Saccharomyces cerevisiae SSB1, Ribosome-associated molecular chaperone SSB1 [P11484]

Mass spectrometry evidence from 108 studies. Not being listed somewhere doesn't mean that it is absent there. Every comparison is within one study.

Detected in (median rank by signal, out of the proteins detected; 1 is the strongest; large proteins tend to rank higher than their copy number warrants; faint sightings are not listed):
  meiotic cells  no. 26 of 2600 (1 study)
  cultured cells  no. 61 of 2700 (87 studies, middle half 16 to 380)
  colonies  no. 460 of 2500 (1 study)

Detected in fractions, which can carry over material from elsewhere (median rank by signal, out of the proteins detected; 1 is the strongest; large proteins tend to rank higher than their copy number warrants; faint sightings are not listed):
  cultured cells, size-exclusion fraction 5 (high molecular weight)  no. 1 of 610 (1 study)
  cultured cells, size-exclusion fraction 6 (high molecular weight)  no. 1 of 580 (1 study)
  cultured cells, 6,000 g pellet  no. 9 of 4000 (1 study)
  cultured cells, 1,000 g pellet  no. 9 of 3900 (1 study)
  cultured cells, 12,000 g pellet  no. 9 of 3600 (1 study)
  cultured cells, cytosol  no. 11 of 2600 (1 study)
  cultured cells, 3,000 g pellet  no. 14 of 3900 (1 study)
  cultured cells, 24,000 g pellet  no. 19 of 3400 (1 study)
  cultured cells, chromatin  no. 29 of 4300 (2 studies, 15 to 43)
  cultured cells, nucleus  no. 38 of 3400 (2 studies, 11 to 64)
  cultured cells, pellet fraction (high molecular weight complexes)  no. 19 of 830 (1 study)
  cultured cells, ribosomes  no. 36 of 1900 (1 study)
  cultured cells, 78,000 g pellet  no. 52 of 2800 (1 study)
  cultured cells, vacuoles  no. 52 of 1600 (4 studies, 21 to 57)
  cultured cells, polysome fraction F3  no. 66 of 840 (1 study)
  cultured cells, insoluble fraction  no. 130 of 3000 (2 studies, 8 to 250)
  cultured cells, heavy polysome fraction F5  no. 61 of 680 (1 study)
  cultured cells, polysome fraction F4  no. 68 of 810 (1 study)
  cultured cells, polysome fraction F2 (disomes)  no. 73 of 920 (1 study)
  cultured cells, soluble fraction  no. 120 of 2200 (4 studies, 8 to 280)
  cultured cells, monosome fraction F1  no. 110 of 1000 (1 study)
  cultured cells, mitochondria  no. 190 of 2800 (4 studies, 61 to 770)

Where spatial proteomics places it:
  cytosol  yeast cells

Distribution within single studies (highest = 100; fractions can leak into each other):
  fractions of cultured cells: 78,000 g pellet 100, cytosol 78, 24,000 g pellet 56, 1,000 g pellet 54, down to 6,000 g pellet 41

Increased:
  2 h recovery vs YPE growth, wild type [Saccharomyces cerevisiae cells]: 1.7x (n=3)

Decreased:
  tunicamycin (4 h) vs untreated [wild-type Saccharomyces cerevisiae cells grown in SCD medium]: 1.9x (n=4)
  tunicamycin (4 h) vs untreated, in rpn4 deletion cells [wild-type Saccharomyces cerevisiae cells grown in SCD medium]: 1.5x (n=4)
  Hsf1 depletion with Msn2/Msn4 deletion vs wild type, at 37 °C for 60 min [Saccharomyces cerevisiae cells]: 1.8x (n=3)
  8 mM DTT (2 h) vs untreated [whole-cell homogenate of Saccharomyces cerevisiae (strain SSY122) cells grown in SCD medium]: 1.5x (n=3)
  2 ug/ml tunicamycin (3 h) vs untreated [whole-cell homogenate of Saccharomyces cerevisiae (strain SSY122) cells grown in SCD medium]: 1.5x (n=3)
  ethanol vs glucose as carbon source, wild type [Saccharomyces cerevisiae cells]: 3x (n=4)

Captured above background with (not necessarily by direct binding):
  Lsm1-TAP pull-down vs total extract [TAP-tag purifications from Saccharomyces cerevisiae cells vs total protein extract of Saccharomyces cerevisiae cells]: 3.8x (n=3)
  Pab1-TAP pull-down vs total extract [TAP-tag purifications from Saccharomyces cerevisiae cells vs total protein extract of Saccharomyces cerevisiae cells]: 4.5x (n=3)
  Stm1 pull-down vs GFP control pull-down [anti-c-Myc pull-downs from Saccharomyces cerevisiae cells treated with cycloheximide]: 2.4x (n=3)
  Stm1 deltaIDR pull-down vs GFP control pull-down [anti-c-Myc pull-downs from Saccharomyces cerevisiae cells treated with cycloheximide]: 3.2x (n=3)
  Tom6 wild-type trap-peptide pull-down vs cysteine-blocked control beads [pull-downs with peptide-coupled SulfoLink beads from cytosolic fractions of Saccharomyces cerevisiae grown on glycerol medium]: 3.1x (n=3)
  Tom6 Pfa trap-peptide pull-down vs cysteine-blocked control beads [pull-downs with peptide-coupled SulfoLink beads from cytosolic fractions of Saccharomyces cerevisiae grown on glycerol medium]: 4.3x (n=3)

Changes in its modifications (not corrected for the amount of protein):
  S192 phosphorylation (P11484): 8 days of starvation vs exponential growth, both untreated [Saccharomyces cerevisiae cells grown in SD medium]: 12x higher (n=3)
  S192 phosphorylation (P11484): heat shock vs exponential growth, both untreated [Saccharomyces cerevisiae cells grown in SD medium]: 2.4x higher (n=3)
  S515 phosphorylation (P11484): heat shock vs exponential growth, both untreated [Saccharomyces cerevisiae cells grown in SD medium]: 2.9x higher (n=3)
  S516 phosphorylation (P11484): starvation vs exponential growth [Saccharomyces cerevisiae BY4741 cells]: 3.4x higher (n=2)
  S591 phosphorylation (P11484): starvation vs exponential growth [Saccharomyces cerevisiae BY4741 cells]: 24x higher (n=2)
  T423 phosphorylation (P11484): starvation vs exponential growth [Saccharomyces cerevisiae BY4741 cells]: 2.8x higher (n=2)
  T440 phosphorylation (P11484): starvation vs exponential growth [Saccharomyces cerevisiae BY4741 cells]: 1.5x higher (n=2)